== LOC106587569 – Glucose-6-phosphate isomerase, Salmo salar ==

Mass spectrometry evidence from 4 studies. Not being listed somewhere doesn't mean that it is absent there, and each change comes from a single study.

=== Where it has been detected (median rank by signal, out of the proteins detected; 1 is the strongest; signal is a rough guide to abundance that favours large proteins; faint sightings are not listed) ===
- foodcrust [rank 63 of 190 (1 study)]
- blood plasma [rank 95 of 370 (1 study)]
- blood serum [rank 130 of 440 (1 study)]
- medulla oblongata [rank 6400 of 9100 (1 study)]